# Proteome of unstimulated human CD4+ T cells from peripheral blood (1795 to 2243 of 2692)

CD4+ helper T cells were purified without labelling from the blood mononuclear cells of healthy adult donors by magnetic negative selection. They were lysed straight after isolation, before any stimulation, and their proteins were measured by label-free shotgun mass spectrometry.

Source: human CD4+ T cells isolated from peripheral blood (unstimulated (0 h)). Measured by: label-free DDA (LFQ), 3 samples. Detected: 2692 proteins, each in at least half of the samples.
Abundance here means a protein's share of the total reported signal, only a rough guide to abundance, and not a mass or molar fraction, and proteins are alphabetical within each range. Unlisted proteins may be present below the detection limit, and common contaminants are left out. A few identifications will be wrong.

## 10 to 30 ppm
- ABCB7, Iron-sulfur clusters transporter ABCB7, mitochondrial
- ABI1, Abl interactor 1
- ABI3, ABI gene family member 3
- ABR, Active breakpoint cluster region-related protein
- ACADSB, Short/branched chain specific acyl-CoA dehydrogenase, mitochondrial
- ACAP2, Arf-GAP with coiled-coil, ANK repeat and PH domain-containing protein 2
- ACBD3, Golgi resident protein GCP60
- ACOT9, Acyl-coenzyme A thioesterase 9, mitochondrial
- ACSL4, Long-chain-fatty-acid--CoA ligase 4
- ADNP, Activity-dependent neuroprotector homeobox protein
- ADPGK, ADP-dependent glucokinase
- AGO1, Protein argonaute-1
- AHCYL1, S-adenosylhomocysteine hydrolase-like protein 1
- ALDH1B1, Aldehyde dehydrogenase X, mitochondrial
- ALG5, Dolichyl-phosphate beta-glucosyltransferase
- AP2A2, AP-2 complex subunit alpha-2
- AP2S1, AP-2 complex subunit sigma
- AP3D1, AP-3 complex subunit delta-1
- APIP, Methylthioribulose-1-phosphate dehydratase
- APOL2, Apolipoprotein L2
- APOOL, MICOS complex subunit MIC27
- APPL1, DCC-interacting protein 13-alpha
- AQR, RNA helicase aquarius
- ARF5, ADP-ribosylation factor 5
- ARFGAP2, ADP-ribosylation factor GTPase-activating protein 2
- ARHGAP27, Rho GTPase-activating protein 27
- ARHGEF2, Rho guanine nucleotide exchange factor 2
- ARL2BP, ADP-ribosylation factor-like protein 2-binding protein
- ARL3, ADP-ribosylation factor-like protein 3
- ARL6IP4, ADP-ribosylation factor-like protein 6-interacting protein 4
- ARRB1, Beta-arrestin-1
- ARRB2, Beta-arrestin-2
- ASH2L, Set1/Ash2 histone methyltransferase complex subunit ASH2
- ASPSCR1, Tether containing UBX domain for GLUT4
- ATG3, Ubiquitin-like-conjugating enzyme ATG3
- ATP6V1E1, V-type proton ATPase subunit E 1
- BABAM2, BRISC and BRCA1-A complex member 2
- BASP1, Brain acid soluble protein 1
- BCAS2, Pre-mRNA-splicing factor SPF27
- BCAT2, Branched-chain-amino-acid aminotransferase, mitochondrial
- BCKDHA, 2-oxoisovalerate dehydrogenase subunit alpha, mitochondrial
- BDH1, D-beta-hydroxybutyrate dehydrogenase, mitochondrial
- BDH2, Dehydrogenase/reductase SDR family member 6
- BLMH, Bleomycin hydrolase
- BLOC1S1, Biogenesis of lysosome-related organelles complex 1 subunit 1
- BMS1, Ribosome biogenesis protein BMS1 homolog
- BOD1L1, Biorientation of chromosomes in cell division protein 1-like 1
- BOP1, Ribosome biogenesis protein BOP1
- BRCC3, Lys-63-specific deubiquitinase BRCC36
- BRD2, Bromodomain-containing protein 2
- BRD3, Bromodomain-containing protein 3
- BRK1, Protein BRICK1
- BSG, Basigin
- BUD31, Protein BUD31 homolog
- BYSL, Bystin
- CALU, Calumenin
- CAMK2G, Calcium/calmodulin-dependent protein kinase type II subunit gamma
- CARD11, Caspase recruitment domain-containing protein 11
- CARHSP1, Calcium-regulated heat-stable protein 1
- CASP3, Caspase-3
- CBL, E3 ubiquitin-protein ligase CBL
- CCDC124, Coiled-coil domain-containing protein 124
- CCDC88B, Coiled-coil domain-containing protein 88B
- CCNK, Cyclin-K
- CD28, T-cell-specific surface glycoprotein CD28
- CD2BP2, CD2 antigen cytoplasmic tail-binding protein 2
- CD3G, T-cell surface glycoprotein CD3 gamma chain
- CD69, Early activation antigen CD69
- CDC40, Pre-mRNA-processing factor 17
- CDC42SE2, CDC42 small effector protein 2
- CENPV, Centromere protein V
- CFAP20, Cilia- and flagella-associated protein 20
- CHMP1A, Charged multivesicular body protein 1a
- CHMP7, Charged multivesicular body protein 7
- CIAO2B, Cytosolic iron-sulfur assembly component 2B
- CLASP2, CLIP-associating protein 2
- CLIP1, CAP-Gly domain-containing linker protein 1
- CLNS1A, Methylosome subunit pICln
- CLUH, Clustered mitochondria protein homolog
- CNOT11, CCR4-NOT transcription complex subunit 11
- CNPY3, Protein canopy homolog 3
- COA6, Cytochrome c oxidase assembly factor 6 homolog
- COMT, Catechol O-methyltransferase
- COPS7B, COP9 signalosome complex subunit 7b
- CPT1A, Carnitine O-palmitoyltransferase 1, liver isoform
- CPT2, Carnitine O-palmitoyltransferase 2, mitochondrial
- CRYL1, Lambda-crystallin homolog
- CSNK2B, Casein kinase II subunit beta
- CSTF1, Cleavage stimulation factor subunit 1
- CSTF2, Cleavage stimulation factor subunit 2
- CTSC, Dipeptidyl peptidase 1
- CTSS, Cathepsin S
- CUL4A, Cullin-4A
- CUL4B, Cullin-4B
- CWF19L1, CWF19-like protein 1
- CYC1, Cytochrome c1, heme protein, mitochondrial
- DARS2, Aspartate--tRNA ligase, mitochondrial
- DBT, Lipoamide acyltransferase component of branched-chain alpha-keto acid dehydrogenase complex, mitochondrial
- DCTPP1, dCTP pyrophosphatase 1
- DCUN1D1, DCN1-like protein 1
- DDAH2, Putative hydrolase DDAH2
- DDX27, Probable ATP-dependent RNA helicase DDX27
- DDX41, Probable ATP-dependent RNA helicase DDX41
- DDX60, Probable ATP-dependent RNA helicase DDX60
- DENND1C, DENN domain-containing protein 1C
- DENND2D, DENN domain-containing protein 2D
- DERA, Deoxyribose-phosphate aldolase
- DERPC, Decreased expression in renal and prostate cancer protein
- DFFA, DNA fragmentation factor subunit alpha
- DHX30, ATP-dependent RNA helicase DHX30
- DHX36, ATP-dependent DNA/RNA helicase DHX36
- DIDO1, Death-inducer obliterator 1
- DNM1L, Dynamin-1-like protein
- DNPH1, 5-hydroxymethyl-dUMP N-hydrolase
- DPF2, Zinc finger protein ubi-d4
- DPP4, Dipeptidyl peptidase 4
- DRAP1, Dr1-associated corepressor
- DRG2, Developmentally-regulated GTP-binding protein 2
- DTD1, D-aminoacyl-tRNA deacylase 1
- DTYMK, Thymidylate kinase
- DYNC1LI2, Cytoplasmic dynein 1 light intermediate chain 2
- ECPAS, Proteasome adapter and scaffold protein ECM29
- EDC3, Enhancer of mRNA-decapping protein 3
- EEFSEC, Selenocysteine-specific elongation factor
- EEIG1, Early estrogen-induced gene 1 protein
- EIF1AD, Probable RNA-binding protein EIF1AD
- ELAC2, Zinc phosphodiesterase ELAC protein 2
- ELMO2, Engulfment and cell motility protein 2
- ELP2, Elongator complex protein 2
- ENY2, Transcription and mRNA export factor ENY2
- EPS15, Epidermal growth factor receptor substrate 15
- EPS15L1, Epidermal growth factor receptor substrate 15-like 1
- ERCC3, General transcription and DNA repair factor IIH helicase/translocase subunit XPB
- ERGIC1, Endoplasmic reticulum-Golgi intermediate compartment protein 1
- ESF1, ESF1 homolog
- EVI2B, Protein EVI2B
- EXOSC2, Exosome complex component RRP4
- EXOSC4, Exosome complex component RRP41
- FAHD1, Oxaloacetate tautomerase FAHD1, mitochondrial
- FAM169A, Soluble lamin-associated protein of 75 kDa
- FAM98A, Protein FAM98A
- FAS, Tumor necrosis factor receptor superfamily member 6
- FGFR1OP2, FGFR1 oncogene partner 2
- FKBP15, FK506-binding protein 15
- FLI1, Friend leukemia integration 1 transcription factor
- FN3KRP, Ketosamine-3-kinase
- FOXP1, Forkhead box protein P1
- FRG1, Protein FRG1
- FTH1, Ferritin heavy chain
- FUNDC2, FUN14 domain-containing protein 2
- GALT, Galactose-1-phosphate uridylyltransferase
- GAPVD1, GTPase-activating protein and VPS9 domain-containing protein 1
- GCHFR, GTP cyclohydrolase 1 feedback regulatory protein
- GEMIN4, Gem-associated protein 4
- GET4, Golgi to ER traffic protein 4 homolog
- GFM1, Elongation factor G, mitochondrial
- GHITM, Growth hormone-inducible transmembrane protein
- GLRX5, Glutaredoxin-related protein 5, mitochondrial
- GLTP, Glycolipid transfer protein
- GMIP, GEM-interacting protein
- GMPPA, Mannose-1-phosphate guanylyltransferase regulatory subunit alpha
- GMPPB, Mannose-1-phosphate guanylyltransferase catalytic subunit beta
- GNL3, Guanine nucleotide-binding protein-like 3
- GOLGA2, Golgin subfamily A member 2
- GPD1L, Glycerol-3-phosphate dehydrogenase 1-like protein
- GSDMD, Gasdermin-D
- GSK3A, Glycogen synthase kinase-3 alpha
- GTF2F1, General transcription factor IIF subunit 1
- GUK1, Guanylate kinase
- GZMH, Granzyme H
- HAT1, Histone acetyltransferase type B catalytic subunit
- HBS1L, HBS1-like protein
- HDHD5, Haloacid dehalogenase-like hydrolase domain-containing 5
- HDLBP, Vigilin
- HGS, Hepatocyte growth factor-regulated tyrosine kinase substrate
- HIBCH, 3-hydroxyisobutyryl-CoA hydrolase, mitochondrial
- HLA-E, HLA class I histocompatibility antigen, alpha chain E
- HLA-F, HLA class I histocompatibility antigen, alpha chain F
- HM13, Signal peptide peptidase
- HMCES, Abasic site processing protein HMCES
- HMGCL, Hydroxymethylglutaryl-CoA lyase, mitochondrial
- HNRNPLL, Heterogeneous nuclear ribonucleoprotein L-like
- HSD17B12, Very-long-chain 3-oxoacyl-CoA reductase
- HSDL2, Hydroxysteroid dehydrogenase-like protein 2
- HSPA14, Heat shock 70 kDa protein 14
- HSPB1, Heat shock protein beta-1
- HYPK, Huntingtin-interacting protein K
- IBA57, Iron-sulfur cluster assembly factor IBA57, mitochondrial
- IDE, Insulin-degrading enzyme
- IDH1, Isocitrate dehydrogenase [NADP] cytoplasmic
- IDH3G, Isocitrate dehydrogenase [NAD] subunit gamma, mitochondrial
- IFI35, Interferon-induced 35 kDa protein
- IGBP1, Immunoglobulin-binding protein 1
- IKZF3, Zinc finger protein Aiolos
- ILK, Scaffold protein ILK
- IMPDH1, Inosine-5'-monophosphate dehydrogenase 1
- INTS3, Integrator complex subunit 3
- ISG20, Interferon-stimulated gene 20 kDa protein
- ISY1, Pre-mRNA-splicing factor ISY1 homolog
- JUNB, Transcription factor JunB
- KDM2A, Lysine-specific demethylase 2A
- KDM3A, Lysine-specific demethylase 3A
- KDM6B, Lysine-specific demethylase 6B
- KLC1, Kinesin light chain 1
- KYAT3, Kynurenine--oxoglutarate transaminase 3
- LACTB, Serine beta-lactamase-like protein LACTB, mitochondrial
- LAMP2, Lysosome-associated membrane glycoprotein 2
- LAMTOR1, Ragulator complex protein LAMTOR1
- LAS1L, Ribosomal biogenesis protein LAS1L
- LAT, Linker for activation of T-cells family member 1
- LEMD2, LEM domain-containing protein 2
- LEMD3, Inner nuclear membrane protein Man1
- LIMA1, LIM domain and actin-binding protein 1
- LIPA, Lysosomal acid lipase/cholesteryl ester hydrolase
- LSM14A, Protein LSM14 homolog A
- MANF, Mesencephalic astrocyte-derived neurotrophic factor
- MAP1S, Microtubule-associated protein 1S
- MAP2K2, Dual specificity mitogen-activated protein kinase kinase 2
- MAP2K3, Dual specificity mitogen-activated protein kinase kinase 3
- MAPK14, Mitogen-activated protein kinase 14
- MARK2, Serine/threonine-protein kinase MARK2
- MCCC2, Methylcrotonoyl-CoA carboxylase beta chain, mitochondrial
- MCM4, DNA replication licensing factor MCM4
- MCM5, DNA replication licensing factor MCM5
- MCMBP, Mini-chromosome maintenance complex-binding protein
- MEN1, Menin
- METAP1, Methionine aminopeptidase 1
- METTL3, N(6)-adenosine-methyltransferase catalytic subunit METTL3
- MICAL1, [F-actin]-monooxygenase MICAL1
- MICOS13, MICOS complex subunit MIC13
- MLKL, Mixed lineage kinase domain-like protein
- MMUT, Methylmalonyl-CoA mutase, mitochondrial
- MRPL1, Large ribosomal subunit protein uL1m
- MRPL44, Large ribosomal subunit protein mL44
- MRPL49, Large ribosomal subunit protein mL49
- MRPS18B, Small ribosomal subunit protein mS40
- MRPS26, Small ribosomal subunit protein mS26
- MSH2, DNA mismatch repair protein Msh2
- MSH6, DNA mismatch repair protein Msh6
- MSI2, RNA-binding protein Musashi homolog 2
- MT-ND1, NADH-ubiquinone oxidoreductase chain 1
- MTX2, Metaxin-2
- MYADM, Myeloid-associated differentiation marker
- MYG1, MYG1 exonuclease
- NAA50, N-alpha-acetyltransferase 50
- NAAA, N-acylethanolamine-hydrolyzing acid amidase
- NADK2, NAD kinase 2, mitochondrial
- NAPG, Gamma-soluble NSF attachment protein
- NCBP3, Nuclear cap-binding protein subunit 3
- NCK1, SH2/SH3 adapter protein NCK1
- NCOA5, Nuclear receptor coactivator 5
- NDUFA7, NADH dehydrogenase [ubiquinone] 1 alpha subcomplex subunit 7
- NDUFAF2, NADH dehydrogenase [ubiquinone] 1 alpha subcomplex assembly factor 2
- NDUFAF3, NADH dehydrogenase [ubiquinone] 1 alpha subcomplex assembly factor 3
- NDUFAF4, NADH dehydrogenase [ubiquinone] 1 alpha subcomplex assembly factor 4
- NDUFS4, NADH dehydrogenase [ubiquinone] iron-sulfur protein 4, mitochondrial
- NDUFS8, NADH dehydrogenase [ubiquinone] iron-sulfur protein 8, mitochondrial
- NEK7, Serine/threonine-protein kinase Nek7
- NELFCD, Negative elongation factor C/D
- NELFE, Negative elongation factor E
- NFYA, Nuclear transcription factor Y subunit alpha
- NFYC, Nuclear transcription factor Y subunit gamma
- NIPBL, Nipped-B-like protein
- NIT1, Deaminated glutathione amidase
- NIT2, Omega-amidase NIT2
- NMT2, Glycylpeptide N-tetradecanoyltransferase 2
- NOL6, Nucleolar protein 6
- NOL9, Polynucleotide 5'-hydroxyl-kinase NOL9
- NOP14, Nucleolar protein 14
- NOP9, Nucleolar protein 9
- NPLOC4, Nuclear protein localization protein 4 homolog
- NRAS/HRAS/KRAS, GTPase NRas
- NT5DC1, 5'-nucleotidase domain-containing protein 1
- NUCB1, Nucleobindin-1
- NUDT2, Bis(5'-nucleosyl)-tetraphosphatase [asymmetrical]
- NUP160, Nuclear pore complex protein Nup160
- NUP188, Nucleoporin NUP188
- OARD1, ADP-ribose glycohydrolase OARD1
- OAS3, 2'-5'-oligoadenylate synthase 3
- OCIAD2, OCIA domain-containing protein 2
- PABPC4, Polyadenylate-binding protein 4
- PAG1, Phosphoprotein associated with glycosphingolipid-enriched microdomains 1
- PANK4, 4'-phosphopantetheine phosphatase
- PARVG, Gamma-parvin
- PATL1, Protein PAT1 homolog 1
- PDCL3, Phosducin-like protein 3
- PDE12, 2',5'-phosphodiesterase 12
- PDLIM5, PDZ and LIM domain protein 5
- PDPR, Pyruvate dehydrogenase phosphatase regulatory subunit, mitochondrial
- PEF1, Peflin
- PES1, Pescadillo homolog
- PFDN4, Prefoldin subunit 4
- PFDN6, Prefoldin subunit 6
- PGAM5, Serine/threonine-protein phosphatase PGAM5, mitochondrial
- PHF1, PHD finger protein 1
- PHF6, PHD finger protein 6
- PHGDH, D-3-phosphoglycerate dehydrogenase
- PIN1, Peptidyl-prolyl cis-trans isomerase NIMA-interacting 1
- PIP4K2B, Phosphatidylinositol 5-phosphate 4-kinase type-2 beta
- PIP4K2C, Phosphatidylinositol 5-phosphate 4-kinase type-2 gamma
- PITPNA, Phosphatidylinositol transfer protein alpha isoform
- PLAA, Phospholipase A-2-activating protein
- PLCL2, Inactive phospholipase C-like protein 2
- PLEK, Pleckstrin
- PMM2, Phosphomannomutase 2
- PMVK, Phosphomevalonate kinase
- PNPO, Pyridoxine-5'-phosphate oxidase
- POLE3, DNA polymerase epsilon subunit 3
- POLR2I, DNA-directed RNA polymerase II subunit RPB9
- POLR2M, DNA-directed RNA polymerase II subunit GRINL1A, isoforms 4/5
- POP1, Ribonucleases P/MRP protein subunit POP1
- PPID, Peptidyl-prolyl cis-trans isomerase D
- PPIE, Peptidyl-prolyl cis-trans isomerase E
- PPM1A, Protein phosphatase 1A
- PPM1F, Protein phosphatase 1F
- PPME1, Protein phosphatase methylesterase 1
- PPP1R11, E3 ubiquitin-protein ligase PPP1R11
- PPP1R14B, Protein phosphatase 1 regulatory subunit 14B
- PPP4R3A, Serine/threonine-protein phosphatase 4 regulatory subunit 3A
- PPP5C, Serine/threonine-protein phosphatase 5
- PPP6C, Serine/threonine-protein phosphatase 6 catalytic subunit
- PPT1, Palmitoyl-protein thioesterase 1
- PRDX4, Peroxiredoxin-4
- PREB, Guanine nucleotide-exchange factor SEC12
- PRKAA1, 5'-AMP-activated protein kinase catalytic subunit alpha-1
- PRKACA, cAMP-dependent protein kinase catalytic subunit alpha
- PRKD2, Serine/threonine-protein kinase D2
- PRNP, Major prion protein
- PSAT1, Phosphoserine aminotransferase
- PSD4, PH and SEC7 domain-containing protein 4
- PSMB7, Proteasome subunit beta type-7
- PTCD3, Small ribosomal subunit protein mS39
- PTGES2, Prostaglandin E synthase 2
- PTPRD, Receptor-type tyrosine-protein phosphatase delta
- PWP2, Periodic tryptophan protein 2 homolog
- PYHIN1, Pyrin and HIN domain-containing protein 1
- RAB3GAP2, Rab3 GTPase-activating protein non-catalytic subunit
- RABL6, Rab-like protein 6
- RAC1, Ras-related C3 botulinum toxin substrate 1
- RAE1, mRNA export factor RAE1
- RAP1GDS1, Rap1 GTPase-GDP dissociation stimulator 1
- RAP2B, Ras-related protein Rap-2b
- RASA2, Ras GTPase-activating protein 2
- RBM26, RNA-binding protein 26
- RBM33, RNA-binding protein 33
- RECQL5, ATP-dependent DNA helicase Q5
- RGS14, Regulator of G-protein signaling 14
- RGS19, Regulator of G-protein signaling 19
- RHOT2, Mitochondrial Rho GTPase 2
- RIC8A, Chaperone Ric-8A
- RIN3, Ras and Rab interactor 3
- RNASEH2A, Ribonuclease H2 subunit A
- RNASEH2B, Ribonuclease H2 subunit B
- RNASEH2C, Ribonuclease H2 subunit C
- RPL7L1, Ribosomal protein uL30-like
- RRP12, RRP12-like protein
- RRP9, U3 small nucleolar RNA-interacting protein 2
- RRS1, Ribosome biogenesis regulatory protein homolog
- RSBN1, Lysine-specific demethylase 9
- RSU1, Ras suppressor protein 1
- RTF1, RNA polymerase-associated protein RTF1 homolog
- RTF2, Replication termination factor 2
- SAMD9, Sterile alpha motif domain-containing protein 9
- SAP30BP, SAP30-binding protein
- SARS2, Serine--tRNA ligase, mitochondrial
- SCAMP2, Secretory carrier-associated membrane protein 2
- SCLY, Selenocysteine lyase
- SCYL1, N-terminal kinase-like protein
- SDCBP, Syntenin-1
- SF3A2, Splicing factor 3A subunit 2
- SF3B6, Splicing factor 3B subunit 6
- SGTA, Small glutamine-rich tetratricopeptide repeat-containing protein alpha
- SLC35A4, SLC35A4 upstream open reading frame protein
- SLC4A1AP, Kanadaptin
- SMARCA4, SWI/SNF-related matrix-associated actin-dependent regulator of chromatin subfamily A member 4
- SMC4, Structural maintenance of chromosomes protein 4
- SMN1, Survival motor neuron protein
- SMS, Spermine synthase
- SNAP29, Synaptosomal-associated protein 29
- SNRNP27, U4/U6.U5 small nuclear ribonucleoprotein 27 kDa protein
- SNX3, Sorting nexin-3
- SNX9, Sorting nexin-9
- SP1, Transcription factor Sp1
- SPAG7, Sperm-associated antigen 7
- SPAG9, C-Jun-amino-terminal kinase-interacting protein 4
- SPCS1, Signal peptidase complex subunit 1
- SQSTM1, Sequestosome-1
- SRPRA, Signal recognition particle receptor subunit alpha
- STK17B, Serine/threonine-protein kinase 17B
- STT3A, Dolichyl-diphosphooligosaccharide--protein glycosyltransferase subunit STT3A
- STX4, Syntaxin-4
- STX7, Syntaxin-7
- SUMF2, Inactive C-alpha-formylglycine-generating enzyme 2
- SUPT4H1, Transcription elongation factor SPT4
- SUPV3L1, ATP-dependent RNA helicase SUPV3L1, mitochondrial
- SYPL1, Synaptophysin-like protein 1
- SZRD1, SUZ RNA-binding domain-containing
- TAOK3, Serine/threonine-protein kinase TAO3
- TATDN1, Deoxyribonuclease TATDN1
- TBRG4, FAST kinase domain-containing protein 4
- TCAF2, TRPM8 channel-associated factor 2
- THOC6, THO complex subunit 6
- TIMM50, Mitochondrial import inner membrane translocase subunit TIM50
- TMCO1, Calcium load-activated calcium channel
- TMED4, Transmembrane emp24 domain-containing protein 4
- TMX3, Protein disulfide-isomerase TMX3
- TNFAIP3, Tumor necrosis factor alpha-induced protein 3
- TPD52, Tumor protein D52
- TPM2, Tropomyosin beta chain
- TRIM21, E3 ubiquitin-protein ligase TRIM21
- TRIM22, E3 ubiquitin-protein ligase TRIM22
- TRMT10C, tRNA methyltransferase 10 homolog C
- TTC1, Tetratricopeptide repeat protein 1
- TUBG2/TUBG1, Tubulin gamma-2 chain
- TXNDC5, Thioredoxin domain-containing protein 5
- UBE2L6, Ubiquitin/ISG15-conjugating enzyme E2 L6
- UBE2V2, Ubiquitin-conjugating enzyme E2 variant 2
- UBE4A, Ubiquitin conjugation factor E4 A
- UBQLN4, Ubiquilin-4
- UBXN4, UBX domain-containing protein 4
- UNC45A, Protein unc-45 homolog A
- USP10, Ubiquitin carboxyl-terminal hydrolase 10
- USP15, Ubiquitin carboxyl-terminal hydrolase 15
- USP24, Ubiquitin carboxyl-terminal hydrolase 24
- USP36, Ubiquitin carboxyl-terminal hydrolase 36
- UTP15, U3 small nucleolar RNA-associated protein 15 homolog
- VAPB, Vesicle-associated membrane protein-associated protein B/C
- VCPIP1, Deubiquitinating protein VCPIP1
- VPS26A, Vacuolar protein sorting-associated protein 26A
- VPS26B, Vacuolar protein sorting-associated protein 26B
- VPS28, Vacuolar protein sorting-associated protein 28 homolog
- WDR12, Ribosome biogenesis protein WDR12
- WDR18, WD repeat-containing protein 18
- WDR33, pre-mRNA 3' end processing protein WDR33
- WDR37, WD repeat-containing protein 37
- WDR43, WD repeat-containing protein 43
- WDR46, WD repeat-containing protein 46
- WDR5, WD repeat-containing protein 5
- WDR91, WD repeat-containing protein 91
- XPC, DNA repair protein complementing XP-C cells
- XPO5, Exportin-5
- XPOT, Exportin-T
- XRCC1, DNA repair protein XRCC1
- ZC3HAV1L, Zinc finger CCCH-type antiviral protein 1-like
- ZCCHC8, Zinc finger CCHC domain-containing protein 8
- ZFP91, E3 ubiquitin-protein ligase ZFP91
- ZMPSTE24, CAAX prenyl protease 1 homolog
- ZNF22, Zinc finger protein 22
- ZNF512B, Zinc finger protein 512B